# Metabolites in Bifidobacterium animalis culture supernatant from modified brain heart infusion broth

Bifidobacterium animalis, an Actinobacteria species isolated from the mouse intestine, was grown anaerobically in modified brain heart infusion broth to early stationary phase, with identity checked by 16S sequencing. The cell-free supernatant was extracted with methanol and measured by targeted HILIC LC-MS in negative ion mode against a library of about 150 standards. Bifidobacteria ferment sugars mainly to acetate and lactate, which are not covered by this targeted panel.

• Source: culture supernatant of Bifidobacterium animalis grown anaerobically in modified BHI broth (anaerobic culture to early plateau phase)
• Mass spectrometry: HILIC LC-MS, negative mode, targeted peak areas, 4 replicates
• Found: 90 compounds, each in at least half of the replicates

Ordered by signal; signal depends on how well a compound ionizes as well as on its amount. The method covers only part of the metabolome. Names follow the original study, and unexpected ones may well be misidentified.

• Pyroglutamic acid
• Hypoxanthine
• Succinic acid
• Arginine
• Glutamic acid
• Lysine
• Threonine
• Serine
• Uracil
• Xanthine
• Leucine
• Guanine
• Histidine
• Methionine
• Phenylalanine
• Tyrosine
• Asparagine
• Tryptophan
• Carnosine
• Glutamine
• Glycerol 3-phosphate
• Ornithine
• 4-Hydroxybenzaldehyde
• Aspartic acid
• Valine
• N-Acetylglutamic acid
• Taurine
• N-Acetylmethionine
• Hippuric acid
• Nicotinic acid
• N-Acetylalanine
• Ketoleucine
• 3-Hydroxybutyric acid
• Uridine
• Uric acid
• Creatinine
• Alanine
• 3-Methyl-2-oxovaleric acid
• Creatine
• Pantothenic acid
• cAMP
• cGMP
• N-Acetylcysteine
• 2',3'-Cyclic CMP
• Orotic acid
• UMP
• Citrulline
• CMP
• Azelaic acid
• N-Acetylaspartic acid
• Proline
• N-Acetylasparagine
• Deoxyuridine
• Allantoin
• Pyrrole-2-carboxylic acid
• Riboflavin
• Cytidine  found in 2 of 4
• Thymidine
• 4-Hydroxybenzoic acid
• AMP
• Biotin
• 3-Hydroxybenzoic acid
• Shikimic acid
• Indoxyl sulfate
• Cysteic acid
• Galactose 1-phosphate
• Glutathione
• 6-Hydroxynicotinic acid
• trans-4-Hydroxyproline
• Pterin
• Glucose 6-phosphate  found in 3 of 4
• 4-Guanidinobutanoic acid
• 12-Hydroxylauric acid
• Glucosamine 6-phosphate
• Phosphoethanolamine
• 5-Hydroxylysine
• Cysteine
• Maleamic acid
• 10-Hydroxydecanoic acid
• Ferulic acid
• dTMP
• Phosphoserine
• Aminoisobutyric acid
• Hypotaurine
• IMP
• Deoxycytidine
• Guanidoacetic acid  found in 3 of 4
• dCMP
• Glucosaminic acid
• Indolepyruvic acid

Hypoxanthine ranks second, and guanine and xanthine are also prominent, pointing to purine turnover. Most other leading compounds are amino acids carried over from the broth. Pyroglutamic acid may partly arise from glutamine conversion during handling and ionization.